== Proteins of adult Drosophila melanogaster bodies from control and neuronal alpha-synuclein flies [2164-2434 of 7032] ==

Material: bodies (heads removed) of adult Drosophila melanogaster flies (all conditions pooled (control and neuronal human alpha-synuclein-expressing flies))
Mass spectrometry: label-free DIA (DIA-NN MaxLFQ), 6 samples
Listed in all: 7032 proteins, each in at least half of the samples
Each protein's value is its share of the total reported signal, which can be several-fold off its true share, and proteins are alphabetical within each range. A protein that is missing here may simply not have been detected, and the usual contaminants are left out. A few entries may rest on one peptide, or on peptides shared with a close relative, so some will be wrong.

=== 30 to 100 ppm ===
Acbp5 (Acyl-CoA binding protein 5); Acyp2 (Acylphosphatase-2); Adck5 (AarF domain containing kinase 5, isoform A); alpha-Est3 (Alpha-Esterase-3, isoform A); alpha-Man-Ia (Mannosyl-oligosaccharide alpha-1,2-mannosidase IA); alt (Aluminum tubes, isoform G); Amacr (Alpha-methylacyl-CoA racemase, isoform A); anon-38C.22 (Uncharacterized protein, isoform A); anon-EST:Posey214 (Complex I-9kD); anon-WO0140519.52 (LD28380p); Aos1 (Activator of SUMO 1); Aprt (Adenine phosphoribosyltransferase); Arl6IP1 (ADP-ribosylation factor-like protein 6-interacting protein 1); Arpc4 (Actin-related protein 2/3 complex subunit 4); Arts (Artemis, isoform B); AspRS-m (Aspartyl-tRNA synthetase, mitochondrial, isoform D); bbc (Bb in a boxcar, isoform C); BcDNA:GM08588 (RH23915p); betaTub60D (Tubulin beta-3 chain); BicD (Protein bicaudal D); bonsai (Small ribosomal subunit protein uS15m); bsk (Stress-activated protein kinase JNK); ca (Claret, isoform A).
cact (NF-kappa-B inhibitor cactus); Caf1-55 (Chromatin assembly factor 1 p55 subunit); Cchl (Holocytochrome c-type synthase); Cdc37 (Hsp90 co-chaperone Cdc37); cer (Crammer); CG10038 (FAM172 family protein homolog CG10038); CG10220 (RH47216p); CG14122 (Uncharacterized protein); CG15018 (LP22879p); CG15158 (AT22559p); cg16820 (GH15921p); CG17065 (N-acetylglucosamine-6-phosphate deacetylase); CG2061 (LanC-like protein 3 homolog); CG30491;CG30495 (NADP-retinol dehydrogenase); CG5316 (Aprataxin-like protein); CG6263 (Phospholipid-transporting ATPase); CG7647 (Carboxypeptidase); CG9705 (Cold shock domain-containing protein CG9705); Clc (Clathrin light chain); clone (BCL2-associated athanogene 6); ClpP (ATP-dependent Clp protease proteolytic subunit); Cog4 (Conserved oligomeric Golgi complex subunit 4); Coq3 (Ubiquinone biosynthesis O-methyltransferase, mitochondrial).
Cpr51A (Cuticular protein 51A); Cpsf6 (Cleavage and polyadenylation specificity factor subunit 6); crn (Protein crooked neck); Cyfip (Cytoplasmic FMR1-interacting protein); Cyp309a1 (Probable cytochrome P450 309a1); Cyp312a1 (Probable cytochrome P450 312a1); Cyp4p1 (Cytochrome P450 4p1); Cyp6a21 (Probable cytochrome P450 6a21); CysRS (Cysteine--tRNA ligase, cytoplasmic); CysRS-m (Cysteinyl-tRNA synthetase); Dap160 (Dynamin associated protein 160, isoform D); Dek (Dek, isoform B); deltaTry/gammaTry/CG30031 (Trypsin delta); DENR (Density-regulated protein homolog); Dmel\CG10041 (FI16631p1); Dmel\CG11241 (Alanine--glyoxylate aminotransferase 2, mitochondrial); Dmel\CG11400 (GH01142p); Dmel\CG11550 (CRAL-TRIO domain-containing protein); Dmel\CG11790 (GH08893p); Dmel\CG12065 (Uncharacterized protein, isoform G); Dmel\CG12567 (LD01937p); Dmel\CG12935 (LD08826p); Dmel\CG13833 (Short-chain dehydrogenase/reductase 3).
Dmel\CG14285 (WD_REPEATS_REGION domain-containing protein); Dmel\CG14630 (Gamma-butyrobetaine dioxygenase); Dmel\CG15534 (Sphingomyelin phosphodiesterase); Dmel\CG16749 (RE08710p); Dmel\CG17109 (N-acyl-aliphatic-L-amino acid amidohydrolase); Dmel\CG17816 (Nuclear protein MDM1); Dmel\CG1801 (ABC transporter domain-containing protein); Dmel\CG18449 (GEO12122p1); Dmel\CG1983 (Pyridoxal phosphate homeostasis protein); Dmel\CG31102 (Uncharacterized protein, isoform B); Dmel\CG32195 (Uncharacterized protein, isoform A); Dmel\CG33127 (IP10114p); Dmel\CG34132 (Mitochondrial import inner membrane translocase subunit); Dmel\CG3702 (LP05054p); Dmel\CG3788 (Uridine phosphorylase); Dmel\CG42376 (GH09380p1); Dmel\CG4408 (Zinc carboxypeptidase A 1); Dmel\CG4653 (Peptidase S1 domain-containing protein); Dmel\CG4872 (Ketimine reductase mu-crystallin); Dmel\CG4884 (MIP05919p); Dmel\CG5144 (Arginine kinase); Dmel\CG5323 (GEO08987p1); Dmel\CG5577 (GH10306p).
Dmel\CG5611 (IP11341p); Dmel\CG5805 (GH22160p); Dmel\CG5989 (GH26459p); Dmel\CG6168 (Glutaminyl-peptide cyclotransferase); Dmel\CG6567 (palmitoyl-protein hydrolase); Dmel\CG6972 (Uncharacterized protein, isoform B); Dmel\CG6983 (Adipose-secreted signaling protein); Dmel\CG7115 (Uncharacterized protein, isoform A); Dmel\CG7130 (GEO11142p1); Dmel\CG7140 (Glucose-6-phosphate 1-dehydrogenase); Dmel\CG7231 (Uncharacterized protein, isoform E); Dmel\CG7382 (Mitochondrial import inner membrane translocase subunit Tim21); Dmel\CG7514 (Mitochondrial 2-oxoglutarate/malate carrier protein); Dmel\CG8043 (GH14121p); Dmel\CG8066 (GEO08281p1); Dmel\CG8080 (NAD kinase 2, mitochondrial); Dmel\CG8086 (Uncharacterized protein, isoform I); Dmel\CG8187 (LD35843p); Dmel\CG8773 (Aminopeptidase); Dmel\CG8774 (Aminopeptidase); Dmel\CG9281 (ATP-binding cassette sub-family F member 2); Dmel\CG9313 (Uncharacterized protein, isoform B); Dmel\CG9917 (FI17510p1).
Dmel\CG9993 (Uncharacterized protein); DmRH5 (RNA helicase); Dnali1 (Putative inner dynein arm light chain, axonemal); dnc (3',5'-cyclic-AMP phosphodiesterase, isoform I); dod (Putative peptidyl-prolyl cis-trans isomerase dodo); Dus2 (Dihydrouridine synthase 2, isoform A); eas (Ethanolamine kinase); EG:140G11.5 (Thioredoxin domain-containing protein 17); EG:BACR7A4.13 (EG:BACR7A4.13 protein); eIF1 (Eukaryotic translation initiation factor eIF1); eIF2Balpha (eIF-2B GDP-GTP exchange factor subunit alpha); eIF5 (Eukaryotic translation initiation factor 5); Elp4 (Elongator complex protein 4); EMC7 (ER membrane protein complex subunit 7); Ero1L (Ero1-like protein); Exo84 (Exocyst complex component 8); fan (AT11025p); Fit2 (Fermitin 2); Fs(2)Ket (Importin subunit beta); gammaSnap1 (Gamma-soluble NSF attachment protein); Gbs-76A (Glycogen-binding subunit 76A); GILT2 (GILT-like protein 2); Golgin245 (Golgin-245).
Gp150 (Gp150, isoform D); Grasp65 (Grasp65); Grx5 (Glutaredoxin-related protein 5, mitochondrial); GstZ1 (Probable maleylacetoacetate isomerase 1); hdly (Hadley, isoform B); Hex-t1 (Hexokinase type 1); Hmt-1 (Heavy metal tolerance factor 1); Hn (Protein henna); Hrd3 (HMG-coA reductase degradation 3, isoform A); HSP20 (NudC domain-containing protein 1); I-2 (Inhibitor-2, isoform B); igl (Igloo, isoform A); iotaTry (Trypsin iota); Ist1 (IST1 homolog); Jhbp12 (Juvenile hormone binding protein 12); JYbeta2 (Na/K-ATPase beta subunit isoform 4); kappaTry (KappaTry); KFase (Kynurenine formamidase); kl-5 (Male fertility factor kl5); ksh (Protein kish); kune (Kune-kune); l(3)80Fj (Lethal (3) 80Fj, isoform A); l(3)87Df (Cytochrome c oxidase assembly protein COX20, mitochondrial).
Lamp1 (Lysosome-associated membrane glycoprotein 5); Lamtor3 (Ragulator complex protein LAMTOR3 homolog); Lis-1 (Lissencephaly-1 homolog); Lpin (Phosphatidate phosphatase); Mbs (Myosin binding subunit, isoform O); Mec2 (Mec2); MESR3 (Misexpression suppressor of ras 3, isoform B); Mgtor (Nucleoprotein TPR); Miga (Mitoguardin); mRpL1 (Large ribosomal subunit protein uL1m); mRpL13 (Large ribosomal subunit protein uL13m); mRpL3 (Mitochondrial ribosomal protein L3); mRpL30 (39S ribosomal protein L30, mitochondrial); mRpL45 (Large ribosomal subunit protein mL45); mRpS10 (Small ribosomal subunit protein uS10m); mRpS11 (Mitochondrial ribosomal protein S11); mRpS16 (Small ribosomal subunit protein bS16m); mRpS30 (GH05406p); mRpS31 (28S ribosomal protein S31, mitochondrial); mRpS7 (Small ribosomal subunit protein uS7m); mtSSB (Single-stranded DNA-binding protein, mitochondrial); Mul1 (Mitochondrial E3 ubiquitin protein ligase 1); nemy (No extended memory, isoform A).
NEST:bs09g01 (AT27831p); ninaD (FI02050p); nis (LP24076p); nmdyn-D6 (Nucleoside diphosphate kinase); Npc2b (GEO07678p1); Ns1 (Guanine nucleotide-binding protein-like 3 homolog); osi (Electron transfer flavoprotein regulatory factor 1 homolog); Ote (Otefin); Paip1 (SD01637p); PAPLA1 (LD21067p); Pcd (Pterin-4-alpha-carbinolamine dehydratase); PeriA (LD20793p); Pex11ab (Peroxin 11); Pfdn1 (GEO07746p1); Pfdn6 (Probable prefoldin subunit 6); Pgam5 (Serine/threonine-protein phosphatase Pgam5, mitochondrial); PGRP-SB1 (Peptidoglycan-recognition protein SB1); pinta (Retinol-binding protein pinta); Plap (Phospholipase A2 activator protein, isoform A); Pp2B-14D (Serine/threonine-protein phosphatase 2B catalytic subunit 2); Ppcs (Phosphopantothenoylcysteine synthetase, isoform C); PpD3 (Protein-serine/threonine phosphatase); pst (GH06117p).
r-l (Uridine 5'-monophosphate synthase); Rab32 (Rab32, isoform B); Rab35 (LD21953p); Rae1 (Protein Rae1); Ras85D (Ras-like protein 1); Rim2 (Mitochondrial carrier protein Rim2); rngo (AT13091p); Sac1 (Phosphatidylinositol-3-phosphatase SAC1); Sbds (Ribosome maturation protein SBDS); scramb2 (Phospholipid scramblase); scrib (Protein lap4); SdhAL (Succinate dehydrogenase [ubiquinone] flavoprotein subunit, mitochondrial); sds22 (GH07711p); Sec16 (Secretory 16, isoform I); Sep15 (CG7484 protein); sgl (UDP-glucose 6-dehydrogenase); sicily (NADH dehydrogenase (ubiquinone) complex I, assembly factor 6 homolog); Sin3A (Sin3A, isoform G); sl (1-phosphatidylinositol 4,5-bisphosphate phosphodiesterase gamma); Slmap (Sarcolemmal membrane-associated protein); SmD1 (Probable small nuclear ribonucleoprotein Sm D1); Smvt (FI02923p); SNF4Agamma (LD22662p).
Snx6 (Sorting nexin 6, isoform B); SP18 (CLIP domain-containing serine protease); sphe (trypsin); SPoCk (Secretory pathway calcium atpase, isoform G); SrpRalpha (Signal recognition particle receptor subunit alpha homolog); Ssb-c31a (RNA polymerase II transcriptional coactivator); Stim (Stromal interaction molecule homolog); sut1 (LD44652p); sws (Neuropathy target esterase sws); T3dh (Probable hydroxyacid-oxoacid transhydrogenase, mitochondrial); tau (Microtubule-associated protein); Tektin-A (Tektin); Tim13 (Mitochondrial import inner membrane translocase subunit Tim13); Tim23 (SD19278p); Timp (Tissue inhibitor of metalloproteinase); TM9SF3 (Transmembrane 9 superfamily member); Tmem70 (Transmembrane protein 70 homolog, mitochondrial); Tnpo (Transportin-1); TORIP (LD31235p); TpnC47D (Troponin C, isoform 2); trsn (Component 3 of promoter of RISC); TrxT (Thioredoxin-T); Tsp29Fa (Tetraspanin).
Tsp42Eg (Tetraspanin); Tsp96F (Tetraspanin); TTLL4B (Tubulin tyrosine ligase-like 4B, isoform B); tws (Protein phosphatase PP2A 55 kDa regulatory subunit); UbcE2M (Nedd8-conjugating enzyme UbcE2M); Uch (Ubiquitin carboxyl-terminal hydrolase); Ufm1 (Ubiquitin-fold modifier 1); Ugt35A1 (LD21102p); Ugt35B1 (UDP-glucuronosyltransferase); Uqcc1 (Ubiquinol-cytochrome c reductase complex assembly factor 1); uzip (Protein unzipped); ValRS-m (Valyl-tRNA synthetase); vimar (GTPase-GDP dissociation stimulator vimar); vlc (LD44824p); wat (Fatty acyl-CoA reductase wat); wbl (Protein windbeutel); wdp (Protein windpipe); xit (Probable dolichyl pyrophosphate Glc1Man9GlcNAc2 alpha-1,3-glucosyltransferase).